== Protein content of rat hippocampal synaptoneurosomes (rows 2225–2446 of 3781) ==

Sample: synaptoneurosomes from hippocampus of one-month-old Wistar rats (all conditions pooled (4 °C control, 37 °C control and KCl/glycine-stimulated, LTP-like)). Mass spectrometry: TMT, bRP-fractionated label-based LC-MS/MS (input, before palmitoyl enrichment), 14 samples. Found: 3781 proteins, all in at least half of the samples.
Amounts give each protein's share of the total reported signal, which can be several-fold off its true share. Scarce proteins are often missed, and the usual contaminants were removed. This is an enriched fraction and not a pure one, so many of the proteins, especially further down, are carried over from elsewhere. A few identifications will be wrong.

2225. Grhpr, Glyoxylate reductase/hydroxypyruvate reductase [B0BN46] | 62 ppm
2226. Dnaja3, DnaJ heat shock protein family (Hsp40) member A3 [G3V6I5] | 62 ppm
2227. Sdr39u1, Short chain dehydrogenase/reductase family 39U, member 1 [D3ZYY0] | 62 ppm
2228. Lin7c, Protein lin-7 homolog C [Q792I0] | 62 ppm
2229. Pip4k2c, Phosphatidylinositol 5-phosphate 4-kinase type-2 gamma [O88370] | 61 ppm
2230. Txndc5, Thioredoxin domain-containing protein 5 [D3ZZC1] | 61 ppm
2231. Rab33b, small monomeric GTPase [F1LW77] | 61 ppm
2232. Coasy, Bifunctional coenzyme A synthase [Q5XIA5] | 61 ppm
2233. Nolc1, Nucleolar and coiled-body phosphoprotein 1 [P41777] | 61 ppm
2234. Eif3e, Eukaryotic translation initiation factor 3 subunit E [Q641X8] | 61 ppm
2235. Mycbp2, E3 ubiquitin-protein ligase MYCBP2 [A0A1W2Q616] | 61 ppm
2236. Slc25a51, Mitochondrial nicotinamide adenine dinucleotide transporter SLC25A51 [Q52KK3] | 61 ppm
2237. Tmcc2, Transmembrane and coiled-coil domain family 2 [D3ZE26] | 61 ppm
2238. Fam3c, Protein FAM3C [Q810F4] | 61 ppm
2239. Csrp1, Cysteine and glycine-rich protein 1 [P47875] | 61 ppm
2240. Ndufb6 [D3ZZ21] | 60 ppm
2241. Eps15, Epidermal growth factor receptor pathway substrate 15 [E9PSY8] | 60 ppm
2242. Mvd, Diphosphomevalonate decarboxylase [Q62967] | 60 ppm
2243. Fxyd6, FXYD domain-containing ion transport regulator 6 [Q91XV6] | 60 ppm
2244. M6pr, Cation-dependent mannose-6-phosphate receptor [Q6AY20] | 60 ppm
2245. Atp6ap1, V-type proton ATPase subunit S1 [O54715] | 60 ppm
2246. Trappc14, Trafficking protein particle complex subunit 14 [A0A0G2KAX2] | 60 ppm
2247. Gpr162, G protein-coupled receptor 162 [D4AAS1] | 60 ppm
2248. Abcd2, ATP-binding cassette sub-family D member 2 [Q9QY44] | 60 ppm
2249. Isyna1, Inositol-3-phosphate synthase 1 [Q6AYK3] | 60 ppm
2250. Tacc2, Transforming acidic coiled-coil containing protein 2 variant 3 [X4YHC6] | 60 ppm
2251. Rhot2, Mitochondrial Rho GTPase 2 [Q7TSA0] | 60 ppm
2252. Cope, Coatomer subunit epsilon [G3V8Q1] | 59 ppm
2253. Snrpd1 [B2RZB7] | 59 ppm
2254. Ly6h, Lymphocyte antigen 6H [F1LNW6] | 59 ppm
2255. Mecr, Enoyl-[acyl-carrier-protein] reductase, mitochondrial [Q9Z311] | 59 ppm
2256. Slc7a14, Solute carrier family 7, member 14 [A0A0G2K1G8] | 59 ppm
2257. Elmod1, ELMO domain containing 1 [D3ZDJ3] | 59 ppm
2258. Gtf2i, General transcription factor II-I [Q5U2Y1] | 59 ppm
2259. Fxyd7, FXYD domain-containing ion transport regulator 7 [P59649] | 58 ppm
2260. Wdfy1, WD repeat and FYVE domain-containing protein 1 [A0A0G2K3L8] | 58 ppm
2261. Dhrs1, Dehydrogenase/reductase SDR family member 1 [Q6AXY8] | 58 ppm
2262. Fbl, rRNA 2'-O-methyltransferase fibrillarin [P22509] | 58 ppm
2263. Syngr3, Synaptogyrin 3 [D4ABK1] | 58 ppm
2264. Fkbp15, Peptidyl-prolyl cis-trans isomerase [D4AE06] | 58 ppm
2265. Cirbp, Cold-inducible RNA-binding protein [P60825] | 58 ppm
2266. Cbx5, Cbx5 protein [B2RYU7] | 58 ppm
2267. Grm2, Metabotropic glutamate receptor 2 [P31421] | 58 ppm
2268. Ttyh1, Protein tweety homolog 1 [P0C5X8] | 58 ppm
2269. Slc7a5, Large neutral amino acids transporter small subunit 1 [Q63016] | 58 ppm
2270. Gstt2, Glutathione S-transferase theta-2 [P30713] | 58 ppm
2271. Scn3b, Sodium channel regulatory subunit beta-3 [Q9JK00] | 58 ppm
2272. Ubl4a, Ubiquitin-like protein 4A [B2GV38] | 58 ppm
2273. Mrpl40, Large ribosomal subunit protein mL40 [P83565] | 58 ppm
2274. Rps27, Small ribosomal subunit protein eS27 [Q71TY3] | 58 ppm
2275. Acap2, Arf-GAP with coiled-coil, ANK repeat and PH domain-containing protein 2 [Q5FVC7] | 57 ppm
2276. L2hgdh, L-2-hydroxyglutarate dehydrogenase, mitochondrial [D3ZVS2] | 57 ppm
2277. Cdc42bpa, Serine/threonine-protein kinase MRCK alpha [O54874] | 57 ppm
2278. Hmgcl, Hydroxymethylglutaryl-CoA lyase, mitochondrial [P97519] | 57 ppm
2279. Slc30a9 [D3ZWW5] | 57 ppm
2280. Exoc6b, Exocyst complex component [A0A0G2JYR1] | 57 ppm
2281. Prex1, Phosphatidylinositol-3,4,5-trisphosphate-dependent Rac exchange factor 1 [D3ZS72] | 57 ppm
2282. Spcs2, Signal peptidase complex subunit 2 [D3ZD11] | 57 ppm
2283. Scn8a, Sodium channel protein type 8 subunit alpha [O88420] | 57 ppm
2284. Slc7a11 [D4ADU2] | 57 ppm
2285. Copa, Coatomer subunit alpha [G3V6T1] | 57 ppm
2286. Pacsin2, Protein kinase C and casein kinase substrate in neurons 2 protein [Q9QY17] | 57 ppm
2287. Lyn, Tyrosine-protein kinase Lyn [Q07014] | 57 ppm
2288. LOC501282 [M0R3V4] | 57 ppm
2289. Csad, Cysteine sulfinic acid decarboxylase [Q64611] | 57 ppm
2290. A0A0G2JVG3, Pyruvate kinase | 57 ppm
2291. Smcr8, SMCR8-C9orf72 complex subunit [D3ZJR6] | 57 ppm
2292. Gpn1, GPN-loop GTPase [B1WBZ7] | 56 ppm
2293. Tex2, Testis expressed 2 [G3V9L1] | 56 ppm
2294. Sgpl1, Sphingosine-1-phosphate lyase 1 [Q8CHN6] | 56 ppm
2295. Katnal1, Katanin p60 ATPase-containing subunit A-like 1 [Q5XIK7] | 56 ppm
2296. Pex14, Peroxisomal membrane protein PEX14 [Q642G4] | 56 ppm
2297. Ccdc51, Mitochondrial potassium channel [Q5PPN7] | 56 ppm
2298. Stt3a, Dolichyl-diphosphooligosaccharide--protein glycosyltransferase subunit STT3A [B4F7C9] | 56 ppm
2299. Tmem43, Transmembrane protein 43 [Q5XIP9] | 56 ppm
2300. Ecpas, Ecm29 proteasome adaptor and scaffold [F1M446] | 56 ppm
2301. Rpl36, Large ribosomal subunit protein eL36 [P39032] | 56 ppm
2302. Magi1, Membrane-associated guanylate kinase, WW and PDZ domain-containing protein 1 [Q4L1J4] | 56 ppm
2303. Ube3a, HECT-type E3 ubiquitin transferase [A0A0G2JTH7] | 56 ppm
2304. Rpl24, Large ribosomal subunit protein eL24 [P83732] | 56 ppm
2305. Sez6l, Seizure 6-like protein [D4AD89] | 56 ppm
2306. Mrpl49, Large ribosomal subunit protein mL49 [Q7TP77] | 55 ppm
2307. Cpd, Carboxypeptidase D [Q9JHW1] | 55 ppm
2308. Arl3, ADP-ribosylation factor-like protein 3 [P37996] | 55 ppm
2309. Adhfe1, Hydroxyacid-oxoacid transhydrogenase, mitochondrial [Q4QQW3] | 55 ppm
2310. Acsf3, Acyl-CoA synthetase family member 3 [D3ZUX7] | 55 ppm
2311. Sdc3, Syndecan-3 [P33671] | 55 ppm
2312. Tstd3, Thiosulfate sulfurtransferase like domain containing 3 [G3V8W9] | 55 ppm
2313. Hnrnpf, Heterogeneous nuclear ribonucleoprotein F [Q794E4] | 55 ppm
2314. Calcoco1, Calcium-binding and coiled-coil domain-containing protein 1 [Q66HR5] | 55 ppm
2315. Cops7a, COP9 signalosome subunit 7A [G3V8Z9] | 55 ppm
2316. Apoo, MICOS complex subunit [M0R7G4] | 55 ppm
2317. Rnh1, Ribonuclease inhibitor [P29315] | 55 ppm
2318. Nisch, Nischarin [Q4G017] | 55 ppm
2319. Cyth1, Cytohesin-1 [P97694] | 55 ppm
2320. Adgrg1, Adhesion G-protein coupled receptor G1 [Q8K3V3] | 55 ppm
2321. Isoc2b, Isochorismatase domain containing 2b [M0RAK2] | 54 ppm
2322. Myo5b, Unconventional myosin-Vb [P70569] | 54 ppm
2323. Bag6, Large proline-rich protein BAG6 [Q6MG49] | 54 ppm
2324. Prkar1b, cAMP-dependent protein kinase type I-beta regulatory subunit [P81377] | 54 ppm
2325. Ipo4, Importin 4 [D4A2D7] | 54 ppm
2326. Ahcyl2, Adenosylhomocysteinase [D3ZWL6] | 54 ppm
2327. Gabrb1, Gamma-aminobutyric acid receptor subunit beta-1 [P15431] | 54 ppm
2328. Fkbp1b, Peptidyl-prolyl cis-trans isomerase FKBP1B [P97534] | 54 ppm
2329. Fam171b, Family with sequence similarity 171, member B [D3ZTG3] | 54 ppm
2330. Bzw1, eIF5-mimic protein 2 [Q6P7P5] | 54 ppm
2331. Kars1, Lysine--tRNA ligase [Q5XIM7] | 54 ppm
2332. Dynlrb1, Dynein light chain roadblock-type 1 [P62628] | 54 ppm
2333. Fam171a2, Family with sequence similarity 171, member A2 [D3ZT47] | 54 ppm
2334. Cops5, COP9 signalosome complex subunit 5 [F7EUU4] | 54 ppm
2335. Dhrs4, Dehydrogenase/reductase SDR family member 4 [Q8VID1] | 54 ppm
2336. Ppp1r12a, Protein phosphatase 1 regulatory subunit 12A [Q10728] | 54 ppm
2337. Grid1, Glutamate receptor ionotropic, delta-1 [Q62640] | 54 ppm
2338. Lrrc8a, Volume-regulated anion channel subunit LRRC8A [Q4V8I7] | 54 ppm
2339. Atxn2, Ataxin 2 [F1M049] | 54 ppm
2340. Pip4k2a, Phosphatidylinositol 5-phosphate 4-kinase type-2 alpha [Q9R0I8] | 53 ppm
2341. Pdk2, [Pyruvate dehydrogenase (acetyl-transferring)] kinase isozyme 2, mitochondrial [Q64536] | 53 ppm
2342. Mob4, MOB-like protein phocein [Q9QYW3] | 53 ppm
2343. Arvcf, Splicing regulator ARVCF [B4F7F3] | 53 ppm
2344. Tnfaip8l3, TNF alpha induced protein 8 like 3 [F1LX20] | 53 ppm
2345. Cers2, Ceramide synthase 2 [G3V8V4] | 53 ppm
2346. Frmd4a, FERM domain containing 4A [A0A0G2K2R0] | 53 ppm
2347. Myh4, Myosin-4 [Q29RW1] | 53 ppm
2348. Lars1, Leucine--tRNA ligase, cytoplasmic [Q5PPJ6] | 53 ppm
2349. Ephx2, Bifunctional epoxide hydrolase 2 [P80299] | 53 ppm
2350. Lgi3, Leucine-rich repeat LGI family, member 3 [D3ZN61] | 53 ppm
2351. Nup93, Nuclear pore complex protein Nup93 [Q66HC5] | 53 ppm
2352. Rab33a, small monomeric GTPase [D3ZCU8] | 53 ppm
2353. Zyg11b, Zyg-11 family member B, cell cycle regulator [F1M8P2] | 53 ppm
2354. Ralgapa1, Ral GTPase-activating protein subunit alpha-1 [O55007] | 53 ppm
2355. Ppil1, Peptidyl-prolyl cis-trans isomerase [Q4KLI4] | 53 ppm
2356. Eif4a1, RNA helicase [Q6P3V8] | 53 ppm
2357. Pfkfb2, 6-phosphofructo-2-kinase/fructose-2,6-bisphosphatase 2 [Q9JJH5] | 53 ppm
2358. Ddx39b, Spliceosome RNA helicase Ddx39b [Q63413] | 53 ppm
2359. C1ql3, Adiponectin j [D4A3T5] | 53 ppm
2360. Pik3c3, Phosphatidylinositol 3-kinase catalytic subunit type 3 [O88763] | 53 ppm
2361. Uqcc4, Ubiquinol-cytochrome c reductase complex assembly factor 4 [D4ACY1] | 52 ppm
2362. Ampd3, AMP deaminase 3 [O09178] | 52 ppm
2363. Uqcrq, Cytochrome b-c1 complex subunit 8 [Q7TQ16] | 52 ppm
2364. Pgap1, GPI inositol-deacylase [Q765A7] | 52 ppm
2365. Plppr3, Phospholipid phosphatase-related protein type 3 [Q7TMB0] | 52 ppm
2366. Pyroxd2, Pyridine nucleotide-disulfide oxidoreductase domain-containing protein 2 [Q68FT3] | 52 ppm
2367. Eml1, Echinoderm microtubule-associated protein-like 1 [Q4V8C3] | 52 ppm
2368. Slc14a1, Urea transporter [M0R8C6] | 52 ppm
2369. Gcn1, Stalled ribosome sensor GCN1 [F1LRI5] | 52 ppm
2370. Ptpn5, Tyrosine-protein phosphatase non-receptor type 5 [P35234] | 52 ppm
2371. Mtmr12, Myotubularin-related protein 12 [Q5FVM6] | 52 ppm
2372. Fam131b, Protein FAM131B [Q568Z1] | 52 ppm
2373. Dnajc13, DnaJ heat shock protein family (Hsp40) member C13 [D3ZN27] | 52 ppm
2374. Gucy1a2, Guanylate cyclase soluble subunit alpha-2 [Q9WVI4] | 52 ppm
2375. Ctps1, CTP synthase [B1WC02] | 52 ppm
2376. Fnbp1l, Formin-binding protein 1-like [Q2HWF0] | 52 ppm
2377. Cdh8, Cadherin-8 [O54800] | 52 ppm
2378. Marcksl1, MARCKS-related protein [Q9EPH2] | 51 ppm
2379. Prmt1, Protein arginine N-methyltransferase 1 [Q63009] | 51 ppm
2380. Tapt1 [D4A533] | 51 ppm
2381. Fam114a2, Family with sequence similarity 114, member A2 [D3ZC89] | 51 ppm
2382. Matn4, Matrilin 4 [D3ZMS3] | 51 ppm
2383. Mcat, Malonyl-CoA-acyl carrier protein transacylase [D3ZPF2] | 51 ppm
2384. Nlrx1, NLR family member X1 [Q5FVQ8] | 51 ppm
2385. Snx3, Sorting nexin-3 [Q5U211] | 51 ppm
2386. Akr7a2, Aflatoxin B1 aldehyde reductase member 2 [Q8CG45] | 51 ppm
2387. Tm9sf3, Transmembrane 9 superfamily member [D3ZUD8] | 51 ppm
2388. Mrps9 [B0BN68] | 51 ppm
2389. Gde1, Glycerophosphodiester phosphodiesterase 1 [Q9JL55] | 51 ppm
2390. Csk, Tyrosine-protein kinase CSK [P32577] | 51 ppm
2391. Numa1, Nuclear mitotic apparatus protein 1 [F1LW91] | 51 ppm
2392. Lzic, Protein LZIC [Q5PQN7] | 51 ppm
2393. Cad, Multifunctional protein CAD [D4A8A0] | 51 ppm
2394. Pgm2l1, Phosphoglucomutase 2-like 1 [D3Z955] | 51 ppm
2395. Yjefn3, YjeF N-terminal domain containing 3 [F1M695] | 51 ppm
2396. Prph, Peripherin [P21807] | 51 ppm
2397. Dock3, Dedicator of cyto-kinesis 3 [F1M4N6] | 51 ppm
2398. Rer1, Protein RER1 [Q498C8] | 51 ppm
2399. Psap, Prosaposin [P10960] | 51 ppm
2400. Golga2, Golgin subfamily A member 2 [Q62839] | 50 ppm
2401. Pdp1, [Pyruvate dehydrogenase [acetyl-transferring]]-phosphatase 1, mitochondrial [O88483] | 50 ppm
2402. Ccdc127, Coiled-coil domain-containing protein 127 [Q6PEB9] | 50 ppm
2403. Alad, Delta-aminolevulinic acid dehydratase [P06214] | 50 ppm
2404. Pdcd5, Programmed cell death protein 5 [D4ADF5] | 50 ppm
2405. Mrpl28, Large ribosomal subunit protein bL28m [D3ZJY1] | 50 ppm
2406. Vgf, Neurosecretory protein VGF [P20156] | 50 ppm
2407. Kifbp, KIF-binding protein [Q4G074] | 50 ppm
2408. Dnajb1, DnaJ (Hsp40) homolog, subfamily B, member 1 (Predicted), isoform CRA_b [B0K030] | 50 ppm
2409. Rbx1, E3 ubiquitin-protein ligase RBX1 [Q498D8] | 50 ppm
2410. Ntng1, Netrin-G1 [F1LWK9] | 50 ppm
2411. Eif1a, Eukaryotic translation initiation factor 1A [Q6VV72] | 50 ppm
2412. Ermn, Ermin [Q5RJL0] | 49 ppm
2413. Cldn11, Claudin-11 [Q99P82] | 49 ppm
2414. Magoh, Protein mago nashi homolog [Q27W02] | 49 ppm
2415. Glyr1, Cytokine-like nuclear factor N-PAC [Q5RKH0] | 49 ppm
2416. A0A0G2JZU6 | 49 ppm
2417. Snx12, Sorting nexin 12 [D4A719] | 49 ppm
2418. Mesd, LRP chaperone MESD [Q5U2R7] | 49 ppm
2419. Paip1, Polyadenylate-binding protein-interacting protein 1 [A0A0G2JVP5] | 49 ppm
2420. Tsc22d2, TSC22 domain family, member 2 [A0A0G2K4L6] | 49 ppm
2421. Pitpnb, Phosphatidylinositol transfer protein beta isoform [P53812] | 49 ppm
2422. Coq7, NADPH-dependent 3-demethoxyubiquinone 3-hydroxylase, mitochondrial [Q63619] | 49 ppm
2423. Ube2k, Ubiquitin-conjugating enzyme E2K [D3ZXS8] | 49 ppm
2424. Rimbp2, RIMS-binding protein 2 [Q9JIR1] | 49 ppm
2425. Galns, N-acetylgalactosamine-6-sulfatase [Q32KJ6] | 49 ppm
2426. Larp1, La ribonucleoprotein 1, translational regulator [F1M062] | 48 ppm
2427. Dcun1d1, DCN1-like protein [D3ZRV0] | 48 ppm
2428. Usp15, Ubiquitin carboxyl-terminal hydrolase 15 [Q9R085] | 48 ppm
2429. Top2a, DNA topoisomerase 2-alpha [P41516] | 48 ppm
2430. Usp32, Ubiquitin carboxyl-terminal hydrolase [D3ZBB7] | 48 ppm
2431. Spire1, Spire-type actin nucleation factor 1 [D3ZEX7] | 48 ppm
2432. Dcxr, L-xylulose reductase [Q920P0] | 48 ppm
2433. Nme3, Nucleoside diphosphate kinase [G3V816] | 48 ppm
2434. Fxr2, Fxr2 protein [B1H2A6] | 48 ppm
2435. Tmem109, Voltage-gated monoatomic cation channel TMEM109 [Q6AYQ4] | 48 ppm
2436. Eif2s2 [Q6P685] | 48 ppm
2437. Acadm, Medium-chain specific acyl-CoA dehydrogenase, mitochondrial [P08503] | 48 ppm
2438. Gadd45gip1, Large ribosomal subunit protein mL64 [Q5XJW2] | 48 ppm
2439. Clns1a, Methylosome subunit pICln [Q04753] | 48 ppm
2440. Agpat5 [G3V965] | 48 ppm
2441. Necab1, N-terminal EF-hand calcium-binding protein 1 [Q9ESB5] | 48 ppm
2442. Vipas39, Spermatogenesis-defective protein 39 homolog [Q5PQN6] | 48 ppm
2443. Tmem259, Transmembrane protein 259 [F1LPC5] | 48 ppm
2444. Zyx, Zyxin [D4A7U1] | 48 ppm
2445. Nudt9, ADP-ribose pyrophosphatase, mitochondrial [Q5XIG0] | 48 ppm
2446. Rwdd1, RWD domain-containing protein 1 [Q99ND9] | 48 ppm